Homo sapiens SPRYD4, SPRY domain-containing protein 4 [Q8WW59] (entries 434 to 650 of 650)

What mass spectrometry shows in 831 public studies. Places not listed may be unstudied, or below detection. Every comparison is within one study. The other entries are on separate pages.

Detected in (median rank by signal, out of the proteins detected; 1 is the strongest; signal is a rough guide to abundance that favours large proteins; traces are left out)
- glioblastoma cells; no. 4000 of 7200 (3 studies, 3400 to 4800)
- SNU-C5 cells (Homo sapiens with Escherichia coli); no. 4600 of 9100 (1 study)
- memory T cells; no. 3600 of 5500 (1 study)
- renal proximal tubular epithelial cells; no. 4200 of 7500 (1 study)
- aortic endothelial cells; no. 4400 of 8600 (1 study)
- lentoid bodies; no. 4500 of 8700 (1 study)
- brain endothelial cells; no. 4400 of 8500 (1 study)
- SNU-C5 cells; no. 4300 of 8000 (1 study)
- HFFF-TERT fibroblasts (Homo sapiens with Human betaherpesvirus 5); no. 4000 of 7000 (2 studies, 2700 to 5300)
- ARPE-19 cells; no. 3900 of 6600 (2 studies, 3000 to 4800)
- MAST109 cells; no. 4500 of 8700 (1 study)
- lung endothelial cells; no. 4500 of 8500 (1 study)
- COR-L24 cells; no. 4500 of 8500 (1 study)
- SW1990 cells; no. 4100 of 7000 (1 study)
- GSC456 glioblastoma stem cells; no. 4100 of 7000 (1 study)
- HFFF2 cells; no. 4000 of 6700 (1 study)
- liver endothelial cells; no. 4500 of 8400 (1 study)
- renal proximal tubular epithelial cells (Homo sapiens with BK polyomavirus); no. 4300 of 7500 (1 study)
- HFFF-TERT fibroblasts (Homo sapiens with human cytomegalovirus); no. 3800 of 5800 (1 study)
- 1BR3-hTERT cells; no. 4300 of 7400 (1 study)
- iPSC-derived neuronal cells; no. 4400 of 7600 (1 study)
- JeKo-1 cells; no. 3700 of 5500 (1 study)
- HFFF2 cells (Homo sapiens with Human betaherpesvirus 5); no. 4100 of 6800 (1 study)
- temporal cortex; no. 3700 of 5300 (1 study)
- EGI-1 cells; no. 3800 of 5800 (1 study)
- THP-1 cells; no. 4000 of 6100 (3 studies, 3700 to 4100)
- cholangiocytes; no. 4400 of 7500 (1 study)
- pelvis; no. 3700 of 5400 (1 study)
- HFFF-TERT fibroblasts (Homo sapiens with Vaccinia virus); no. 4200 of 6900 (2 studies, 3200 to 5300)
- placenta barrier model; no. 4300 of 7000 (1 study)
- MDA-MB-231-LM2 cells; no. 3800 of 5600 (1 study)
- naive T cells; no. 3800 of 5400 (1 study)
- NALM-6 cells; no. 4600 of 8100 (1 study)
- GP2d cells; no. 4100 of 6200 (1 study)
- Mast97 cells; no. 4800 of 8700 (1 study)
- iPSC-derived neural cells; no. 4700 of 8300 (1 study)
- LM2 cells; no. 4500 of 7400 (1 study)
- HFFF-TERT fibroblasts; no. 4300 of 6900 (2 studies, 3100 to 5500)
- kidney endothelial cells; no. 4800 of 8500 (1 study)
- cultured breast cell line; no. 4300 of 6900 (1 study)
- KCNR cells; no. 4900 of 8700 (1 study)
- NCI-H929 cells; no. 4900 of 8500 (1 study)
- iPSC-derived midbrain progenitor cells; no. 4300 of 6700 (1 study)
- U1 cells (Homo sapiens with Human immunodeficiency virus 1); no. 4200 of 6400 (1 study)
- THP-1 macrophages (Homo sapiens with Vaccinia virus); no. 4500 of 7200 (1 study)
- U937 cells; no. 4300 of 6400 (1 study)
- 1321N1 cells; no. 5800 of 11000 (1 study)
- head and neck squamous cell carcinoma tumor; no. 5400 of 9200 (1 study)
- T-ALL cells; no. 4900 of 7500 (1 study)
- blood outgrowth endothelial cells; no. 5300 of 8300 (1 study)
- CD34+ hematopoietic stem/progenitor cells; no. 4900 of 7000 (1 study)
- hESC-derived organoids; no. 4900 of 7200 (1 study)
- cancer cell lines; no. 5100 of 7300 (1 study)
- urothelial cells (Homo sapiens with BK polyomavirus); no. 5300 of 7500 (1 study)
- SEM cells; no. 5600 of 8100 (1 study)

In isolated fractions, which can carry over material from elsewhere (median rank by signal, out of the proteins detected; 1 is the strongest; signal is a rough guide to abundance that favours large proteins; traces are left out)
- U2OS cells, mitochondria-enriched membranes; no. 440 of 3900 (1 study)
- liver, low-speed pellet; no. 480 of 3600 (1 study)
- umbilical vein endothelial cells, mitochondria (Homo sapiens with Acinetobacter baumannii); no. 520 of 2600 (1 study)
- induced pluripotent stem cells, mitochondria-enriched membranes; no. 630 of 3300 (1 study)
- MCF7 cells, membrane and organelle fraction; no. 490 of 1800 (1 study)
- HEK293 cells, mitochondria; no. 900 of 5700 (2 studies, 710 to 1100)
- K562 cells, mitochondria soluble fraction; no. 560 of 2200 (1 study)
- umbilical vein endothelial cells, mitochondria; no. 670 of 2900 (1 study)
- IMR-90 cells, soluble fraction; no. 1100 of 7100 (1 study)
- HEK293F cells, microsomes; no. 830 of 3500 (1 study)
- liver, RIPA-soluble fraction; no. 670 of 2200 (1 study)
- fibroblasts, mitochondria-enriched membranes; no. 790 of 3100 (1 study)
- HEK293T cells, mitochondria; no. 780 of 2800 (3 studies, 270 to 800)
- retina, lysis buffer extract; no. 1000 of 4400 (1 study)
- engineered vascular tissue, ECM-enriched extract (guanidine); no. 1800 of 7800 (1 study)
- engineered vascular tissue, soluble extract; no. 2000 of 8100 (1 study)

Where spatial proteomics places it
- mitochondrion; U2OS cells, NCI-H1975 cells, Flp-In 293 cells, MRC-5 cells, fibroblasts, HFFF2 cells, liver, HEK293 cells, SGBS adipocytes, iNeurons, iPSC-CMs, A549 cells

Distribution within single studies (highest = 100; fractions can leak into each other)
- prostate cancer cell lines 100, soft tissue cancer cell lines 68, upper aerodigestive tract cancer cell lines 66, esophagus cancer cell lines 65, down to haematopoietic and lymphoid cancer cell lines 27
- hCMEC/D3 cells plasma membrane 100, hCMEC/D3 cells crude membranes 79, HBMEC/ciB cells plasma membrane 56, HBMEC/ciB cells crude membranes 47
- SK-BR-3 cells 100, LCC2 cells 79, HCC70 cells 76, MCF7 cells 65, down to HCC1187 cells 37
- HCC1419 cells 100, T47D cells 92, MCF7 cells 68, BT-20 cells 61, down to CAL-51 cells 48
- HCC2157 cells 100, SUM185PE cells 80, HCC1599 cells 74, MDA-MB-453 cells 74, down to MDA-MB-468 cells 52
- hepatocytes 100, Kupffer cells 10, liver sinusoidal endothelial cells 2, hepatic stellate cells 2
- foreskin fibroblasts 100, induced pluripotent stem cells 96, embryoid bodies 55
- RKO cells 100, HT-29 cells 61, induced pluripotent stem cells 49
- SK-MEL-3 cells 100, G-361 cells 98, A375 cells 52, SH-4 cells 51, down to SK-MEL-1 cells 27
- Kasumi-10 cells 100, COG-LL-394h cells 92, COG-LL-355h cells 85, MHH-CALL-2 cells 82, down to MOLT-4 cells 29
- TT cells 100, KYSE-270 cells 74, SU.86.86 cells 25, COR-L24 cells 17
- HuH-1 cells 100, HepG2 cells 29, PLC/PRF/5 cells 29, HLF cells 21, down to PH5CH hepatocytes 6
- MCF7 cells 100, SK-MEL-2 cells 87, NCI-H2030 cells 61, NCI-H1975 cells 50, down to Jurkat cells 20
- AsPC-1 cells 100, Panc 10.05 cells 85, PANC-1 cells 40, HPAC cells 37, down to SW1990 cells 16
- HuH-1 cells 100, HepG2 cells 29, PLC/PRF/5 cells 28, HLF cells 21, down to PH5CM-LTb1 cells 5
- GIN28 cells 100, astrocytes 81, GIN8 cells 50, GIN31 cells 49
- GIN28 cells membranes 100, astrocytes membranes 67, GIN8 cells membranes 49, GIN31 cells membranes 44
- CaOV3 cells 100, KURAMOCHI cells 94, IGROV1 cells 80, OVSAHO cells 63, down to NIH:OVCAR-3 cells 35
- fractions of neural stem cells: whole 100, cytosol 96, nucleus 34
- MCF10A cells 100, BT-549 cells 37, MDA-MB-231 cells 18
- fractions of MDA-MB-231 cells: motile vesicles 100, blebbisomes 45, large extracellular vesicles 19, small extracellular vesicles 4

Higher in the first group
- human A1847 ovarian cancer cells | thalidomide-degrader-resistant vs parental | 1.8-fold (n=4)
- human A549 lung adenocarcinoma cells | bleomycin (60 ug/mL, 72 h) vs DMSO control | 1.8-fold (n=5)
- adrenal gland tissue from children | adrenocortical tumour vs normal adrenal tissue | 1.5-fold (n=32)
- 10-week cortical organoids differentiated from human induced pluripotent stem cells vs human induced pluripotent stem cells (UCLiOO017-A-1 line) | cortical organoids (BrainPhys medium) vs undifferentiated iPSCs | 1.9-fold (n=3)
- cultured human cells | STM METTL3 inhibitor vs DMSO | 1.4-fold (n=4)
- adipocytes differentiated in culture from stromal vascular fraction cells of human subcutaneous adipose tissue | rosiglitazone vs solvent control | 3.8-fold (n=7)
- laser-microdissected epithelial cells from human fallopian tube lesions and high-grade serous carcinoma | invasive carcinoma vs FOXJ1-negative epithelium | 1.8-fold (n=6)
- human GSC456 glioblastoma stem cells | YRDC knockdown vs control knockdown, both in high threonine medium | 1.3-fold (n=4)
- mitochondria isolated from human HEK293 cells | GTPBP8 knockout vs wild type | 3.3-fold (n=3)
- human HEK293 wild-type cells | hypoxia (1% O2, 1 week) vs normoxia (21% O2) | 1.6-fold (n=3)
- human HFF-1 foreskin fibroblasts | HCMV infection (72 h) vs mock, in wild-type cells | 1.5-fold (n=4)
- human HL-60 acute myeloid leukemia cells | venetoclax-azacitidine resistant subline vs parental | 1.8-fold (n=4)
- human HMC3 microglial cells | narciclasine (24 h) vs DMSO | 2.3-fold (n=3)
- human HMC3 microglial cells | Torin2 (24 h) vs DMSO | 2.8-fold (n=3)
- human HT29 colorectal cancer cells | PHD2 and GSTP1 double knockout vs control | 1.6-fold (n=3)
- human imBMEP-A immortalized bone marrow erythroid progenitor cells | day 7 vs day 0 of differentiation | 2.6-fold (n=8)
- NP-40-insoluble fraction of human IMR90 lung fibroblasts | replicative senescent vs proliferative | 1.6-fold (n=4)
- proliferative early-passage human IMR90 lung fibroblasts | Inflachromene (5 days) vs untreated | 2-fold (n=3)
- day-12 induced neurons derived from human H9 embryonic stem cells | FAM134A/B/C, TEX264 and CCPG1 quintuple knockout vs wild type | 1.4-fold (n=3)
- day-12 induced neurons derived from human H9 embryonic stem cells | CCPG1 loss added to FAM134A/B/C and TEX264 quadruple knockout (quintuple vs quadruple knockout) | 1.5-fold (n=3)
- day-12 induced neurons derived from human H9 embryonic stem cells | ATG12 knockout vs wild type | 2.1-fold (n=3)
- human iPSC-derived cardiomyocytes | day 60 vs day 5 of maturation, wild type | 4.3-fold (n=3)
- human iPSC-derived cardiomyocytes | day 60 vs day 5 of maturation, cTnC D65A mutant | 4-fold (n=3)
- human NGN3-inducible iPSC-derived neurons (NGN3m line) differentiated in culture | day 5 vs day 0 of doxycycline-induced NGN3 differentiation | 1.8-fold (n=3)
- human NGN3-inducible iPSC-derived neurons (NGN3m line) differentiated in culture | day 5 vs day 3 of doxycycline-induced NGN3 differentiation | 1.9-fold (n=3)
- human K562 cells with SNORD127 gene inactivated | PMA vs untreated, in SNORD127-inactivated cells | 2.2-fold (n=3)
- human K562 cells with SNORD98 gene inactivated | PMA vs untreated, in SNORD98-inactivated cells | 1.7-fold (n=4)
- human K562 cells with SNORD91A gene inactivated | PMA vs untreated, in SNORD91A-inactivated cells | 1.6-fold (n=4)
- immortalized human KM155C25 skeletal muscle satellite cells | differentiation day 3 (72 h) vs proliferating myoblasts (day -1) | 1.3-fold (n=3)
- immortalized human KM155C25 skeletal muscle satellite cells | differentiation day 4 (96 h) vs proliferating myoblasts (day -1) | 1.4-fold (n=3)
- fresh-frozen tumour tissue from patients with liver or bile duct cancers | hepatocellular carcinoma vs intrahepatic cholangiocarcinoma on normal liver | 2.1-fold (n=6)
- human LNCaP prostate cancer cells vs human RWPE-1 benign prostate epithelial cells | LNCaP prostate cancer cells vs benign RWPE-1 cells, both in MEM | 2.6-fold (n=3)
- human LUHMES cells differentiated towards neurons in culture | day 15 of differentiation vs day 0, wild type | 1.5-fold (n=3)
- human MCF-7 breast cancer cells FACS-sorted from 3D spheroids | co-culture with neural progenitor cells vs spheroids alone | 1.7-fold (n=4)
- human MCF7 breast cancer cells | tamoxifen-resistant (TAMR) vs parental, both serum-starved and unstimulated | 1.6-fold (n=3)
- human MCF7 breast cancer cells | tamoxifen-resistant (TAMR) cells with 4-hydroxytamoxifen vs parental cells in normal medium | 1.6-fold (n=3)
- WHO grade I meningioma tumour tissue from patients | formalin-fixed paraffin-embedded vs fresh frozen preservation | 1.9-fold (n=8)
- primary human myotubes differentiated in culture from skeletal muscle myoblasts in serum-free medium | day 10 vs day 1 of differentiation, without IGF1 | 2.4-fold (n=4)
- primary human myotubes differentiated in culture from skeletal muscle myoblasts in serum-free medium | day 10 vs day 1 of differentiation, with IGF1 | 2.1-fold (n=4)
- human OMM2.5 uveal melanoma cells expressing Cas9 with a doxycycline-inducible CDS2 sgRNA | doxycycline-induced CDS2 knockout vs DMSO vehicle | 1.5-fold (n=3)
- pancreatic cells differentiated in vitro from human embryonic stem cell line HUES8 | day 59 duct-like organoids vs day 13 pancreatic progenitors | 2.7-fold (n=3)
- human PaTu-8902 pancreatic cancer cells | 500 nM brequinar (7 days) vs DMSO | 1.6-fold (n=3)
- human PaTu-8902 pancreatic cancer cells | 5 uM brequinar (7 days) vs DMSO | 1.6-fold (n=3)
- human PaTu-8988T pancreatic cancer cells | 5 uM brequinar (24 h) vs DMSO | 1.5-fold (n=3)
- human PC-3 prostate cancer cells | β-boswellic acid (50 µM, 48 h) vs untreated | 1.5-fold (n=3)
- human RH-1 Ewing sarcoma cells with doxycycline-inducible EWSR1-FLI1 shRNA | doxycycline-induced EWSR1-FLI1 knockdown vs untreated | 1.7-fold (n=3)
- human SH-SY5Y neuroblastoma cells | heterozygous USP7 knockout vs wild type, differentiated | 1.7-fold (n=3)
- human SH-SY5Y neuroblastoma cells | FT671 vs DMSO, undifferentiated | 1.9-fold (n=3)
- human SH-SY5Y neuroblastoma cells | differentiation for 10 days vs undifferentiated, wild type | 2.5-fold (n=3)
- laser-microdissected grey matter of temporal cortex from human post-mortem brain | semantic dementia vs non-demented controls | 1.9-fold (n=22)
- post-mortem middle temporal lobe grey matter from human donors | early-onset Alzheimer's disease vs age-matched cognitively unimpaired younger controls | 1.5-fold (n=11)
- PMA-differentiated human THP-1 macrophages | MVA infection (4 h) vs mock-infected (4 h) | 1.4-fold (n=2)
- PMA-differentiated human THP-1 macrophages | MVA infection (12 h) vs mock-infected (12 h) | 1.9-fold (n=2)
- PMA-differentiated human THP-1 macrophages | MVA infection with cytosine arabinoside (12 h) vs mock-infected (12 h) | 1.9-fold (n=2)
- PMA-differentiated human THP-1 macrophages | heat-inactivated MVA (12 h) vs mock-infected (12 h) | 1.4-fold (n=2)
- PMA-differentiated human THP-1 macrophages vs human THP-1 cells | PMA-differentiated M0 macrophages vs undifferentiated THP-1 monocytes | 4-fold (n=3)
- human U251 glioblastoma cells under continuous temozolomide treatment | temozolomide for 10 days vs untreated | 1.5-fold (n=5)
- human U937 promonocytic cells | DON vs untreated | 1.4-fold (n=3)
- human U937 promonocytic cells | DON plus prostratin vs untreated | 1.4-fold (n=3)
- human WaGa Merkel cell carcinoma cells | TA shRNA knockdown vs no knockdown, both with doxycycline for 9 days | 1.7-fold (n=3)
- human WaGa Merkel cell carcinoma cells | TA shRNA knockdown vs wild type (10 days) | 1.5-fold (n=3)

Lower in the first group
- primary B cells isolated from human peripheral blood and cultured | EBV infection (2 days) vs uninfected | 1.3-fold (n=3)
- primary B cells isolated from human peripheral blood and cultured | EBV infection (4 days) vs uninfected | 1.9-fold (n=3)
- primary B cells isolated from human peripheral blood and cultured | EBV infection (7 days) vs uninfected | 2.2-fold (n=3)
- primary B cells isolated from human peripheral blood and cultured | EBV infection (14 days) vs uninfected | 1.9-fold (n=3)
- primary B cells isolated from human peripheral blood and cultured | EBV infection (28 days) vs uninfected | 2-fold (n=3)
- surgically resected breast tissue from patients with triple-negative breast cancer | triple-negative breast tumor vs matched adjacent non-tumor tissue | 1.6-fold (n=9)
- human BT-549 breast cancer cells vs human MCF-10A breast epithelial cells | BT-549 triple-negative breast cancer cells vs non-tumorigenic MCF-10A cells | 2.6-fold (n=9)
- human C3A hepatocellular carcinoma cells | 3D culture vs 2D culture | 1.9-fold (n=3)
- engineered cardiac microtissues from human embryonic stem cell-derived cardiomyocytes and fibroblasts | hESC-macrophage engraftment vs no macrophages, day 14 | 1.5-fold (n=9)
- colorectal carcinoma tissue vs colorectal adenoma tissue | colorectal cancer vs adenoma | 1.8-fold (n=30)
- colorectal adenocarcinoma tissue of colorectal cancer patients vs colonic mucosa of colorectal cancer patients | colorectal adenocarcinoma vs matched benign colonic mucosa | 1.6-fold (n=15)
- embryoid bodies differentiated from human hi12 iPSCs vs human hi12 induced pluripotent stem cells | embryoid bodies vs iPSCs | 1.8-fold (n=3)
- microdissected parenchymal regions of pancreas from pancreatic ductal adenocarcinoma patients | neoplastic parenchyma vs histologically healthy acinar parenchyma | 2-fold (n=9)
- human HEK293 Flp-In T-REx cells | ATP5MG-tFT vs ILE-Deg-tFT expression | 1.6-fold (n=4)
- human HEK293 cells | COX6B1 knockout vs wild type | 1.7-fold (n=3)
- human HEK293 cells | ATP5F1B knockout vs wild type | 1.6-fold (n=3)
- immature hepatocytes (day 16 of differentiation) derived from human embryonic stem cells | HNF4A DNA-binding domain deletion vs wild type, at day 16 | 2-fold (n=4)
- human HT-29 colorectal adenocarcinoma cells | 25 µM mitragynine (24 h) vs DMSO vehicle | 2.8-fold (n=5)
- human HT-29 colorectal adenocarcinoma cells | 50 µM mitragynine (24 h) vs DMSO vehicle | 1.8-fold (n=5)
- induced hepatocytes differentiated from human iPSCs in culture vs human induced pluripotent stem cells | induced hepatocytes vs iPSCs, both control | 2.1-fold (n=5)
- H9 human embryonic stem cells differentiating into induced neurons by NGN2 induction | day 10 vs day 0 of neuronal differentiation | 1.4-fold (n=2)
- H9 human embryonic stem cells differentiating into induced neurons by NGN2 induction | day 12 vs day 0 of neuronal differentiation | 1.6-fold (n=2)
- human Ff-I01 iPSCs differentiated into hepatocyte-like cells in 2D culture | day 4 of differentiation vs day 0 iPSCs | 2-fold (n=2)
- human Ff-I01 iPSCs differentiated into hepatocyte-like cells in 2D culture | day 7 of differentiation vs day 0 iPSCs | 1.5-fold (n=3)
- human Ff-I01 iPSCs differentiated into hepatocyte-like cells in 2D culture | day 9 of differentiation vs day 0 iPSCs | 1.7-fold (n=3)
- human Ff-I01 iPSCs differentiated into hepatocyte-like cells in 2D culture | day 11 of differentiation vs day 0 iPSCs | 1.8-fold (n=3)
- human Ff-I01 iPSCs differentiated into hepatocyte-like cells in 2D culture | day 13 of differentiation vs day 0 iPSCs | 1.4-fold (n=3)
- human K029A melanoma cells | chronic BRAF-inhibitor resistant vs parental, both DMSO-treated | 1.4-fold (n=3)
- kidney organoids differentiated from human induced pluripotent stem cells | day 34 vs day 22 of differentiation | 1.9-fold (n=3)
- liver tissue from patients with hepatocellular carcinoma | hepatocellular carcinoma tumor vs adjacent non-tumor tissue | 3.3-fold (n=124)
- liver tissue of hepatocellular carcinoma patients | hepatocellular carcinoma tumor vs matched adjacent non-tumor tissue | 2.4-fold (n=8)
- formalin-fixed paraffin-embedded liver tissue from patients with hepatocellular carcinoma | lymphocyte-rich hepatocellular carcinoma vs adjacent normal tissue | 1.5-fold (n=13)
- immune cell-depleted cell pellets (tumor, hepatocyte and stromal cells) from liver tissue of patients with hepatocellular carcinoma | hepatocellular carcinoma tumor vs adjacent non-tumorous liver | 2.8-fold (n=29)
- RIPA-soluble protein fraction of human liver tissue | severe alcohol-related hepatitis vs healthy liver | 2.2-fold (n=11)
- RIPA-soluble protein fraction of human liver tissue | severe alcohol-related hepatitis vs alcohol-related cirrhosis | 1.7-fold (n=12)
- human MCF-7 breast cancer cells | FGF2 (24 h) vs control | 1.5-fold (n=3)
- human MDA-MB-231 triple-negative breast cancer cells | TR-57 (150 nM, 48 h) vs DMSO vehicle | 2.3-fold (n=11)
- human MDA-MB-231 breast cancer cells vs human MCF-10A breast epithelial cells | MDA-MB-231 triple-negative breast cancer cells vs non-tumorigenic MCF-10A cells | 5.5-fold (n=9)
- monocyte-derived myeloid cells from healthy human blood donors | CAF-induced MDSC vs immature dendritic cells | 1.6-fold (n=3)
- formalin-fixed paraffin-embedded pancreas tissue from people | pancreatic ductal adenocarcinoma vs normal | 2.6-fold (n=9)
- human PC3 prostate cancer cells vs human RWPE-1 benign prostate epithelial cells | PC3 prostate cancer cells vs benign RWPE-1 cells, both in MEM | 2.2-fold (n=3)
- human induced pluripotent stem cell-derived retinal pigment epithelium monolayers | 48 h after enzymatic dissociation vs undissociated monolayer | 1.4-fold (n=3)
- human pluripotent stem cells differentiating into cerebral organoids | 4 days vs 0 min of differentiation | 1.4-fold (n=4)
- human pluripotent stem cells differentiating into cerebral organoids | 8 days vs 0 min of differentiation | 1.7-fold (n=4)
- human naive pluripotent stem cells differentiated in 2D culture toward trophectoderm | 2% DMSO vs N2B27 medium without DMSO | 1.8-fold

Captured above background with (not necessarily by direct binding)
- anti-His pull-downs from human HEK293T Flp-In T-REx cells after DSP cross-linking and digitonin lysis | AFG3L2-His pull-down vs cells without His-tagged bait | 2.3-fold (n=4)

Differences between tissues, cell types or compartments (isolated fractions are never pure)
- Homo sapiens CD4+ T cells | membrane/organelle fraction vs cytosol, resting cells | 5-fold higher (n=3)
- Homo sapiens plasma membrane | HBMEC/ciB vs hCMEC/D3 plasma membrane | 1.8-fold lower (n=3)
- Homo sapiens | HCT116 vs HCT15 cells, both with BSA vehicle | 1.9-fold lower (n=6)
- human HEK293T cells expressing cleavable epitope-tagged REEP5 | microsomes vs cell lysate | 2.2-fold lower (n=3)
- Homo sapiens | hepatic stellate cells vs hepatocytes | 38-fold lower (n=3)
- Homo sapiens | HepG2 cells vs PH5CH hepatocytes | 4.4-fold higher (n=3)
- Homo sapiens | HLE cells vs PH5CH hepatocytes | 2.5-fold higher (n=3)
- Homo sapiens | KURAMOCHI vs NIHOVCAR3 cells | 2.7-fold higher (n=6)
- Homo sapiens | liver sinusoidal endothelial cells vs hepatocytes | 54-fold lower (n=3)
- extracellular vesicles from human MDA-MB-231 breast cancer cells | MoVes vs small EVs | 19-fold higher (n=3)
- human neural stem cells | nucleus vs whole cell input | 2.9-fold lower (n=4)
- human neural stem cells | nucleus vs cytosol | 2.8-fold lower (n=4)
- Homo sapiens | islets vs exocrine tissue, non-pregnant | 1.5-fold higher (n=6)
- Homo sapiens | RKO cells vs iPSCs | 2.1-fold higher (n=3)
- Homo sapiens | SCC-25 cells vs HSC-6 cells | 2-fold lower (n=3)
- Homo sapiens | type 2 vs type 1 fibres, before training | 1.5-fold lower (n=5)

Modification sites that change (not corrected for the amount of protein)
- T125 and/or Y126 phosphorylation (Q8WW59): human SW-480 colorectal adenocarcinoma cells | LB-100 (4 µM, 12 h) vs untreated | quantified only in untreated (n=4)